Effect of deubiquitinase inhibitor compound C6 on polar metabolites in mouse RAW macrophage cells

Cells of the RAW mouse macrophage cell line were exposed to 2.5 µM compound C6 for 30 minutes, then kept in 1 µM C6 for 7 hours, and compared with cells given DMSO on the same schedule. C6 is a small-molecule inhibitor of deubiquitinases, enzymes that remove ubiquitin from proteins and so spare them from proteasomal degradation or alter their signalling. A targeted panel of metabolites was measured by hydrophilic interaction chromatography with mass spectrometry in negative ion mode, each relative to an internal standard.

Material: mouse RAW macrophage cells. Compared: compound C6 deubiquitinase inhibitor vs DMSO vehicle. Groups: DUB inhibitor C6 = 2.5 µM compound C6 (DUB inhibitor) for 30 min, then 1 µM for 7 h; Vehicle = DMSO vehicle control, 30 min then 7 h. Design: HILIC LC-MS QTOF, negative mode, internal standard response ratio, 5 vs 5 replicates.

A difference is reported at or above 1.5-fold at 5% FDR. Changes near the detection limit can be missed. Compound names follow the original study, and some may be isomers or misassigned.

Of 29 compounds tested, none was higher and 4 lower in “DUB inhibitor C6” than in “Vehicle”.

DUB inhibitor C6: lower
- Phosphoserine: 2-fold, 5/5 agree
- Glutamic acid: 1.7-fold, 5/5 agree
- UMP: 1.7-fold, 5/5 agree
- UDP: 1.6-fold, 5/5 agree

The clearest changes are decreases in phosphoserine, glutamate and the pyrimidine nucleotides UMP and UDP. Phosphoserine is an intermediate of serine synthesis, which takes its amino group from glutamate.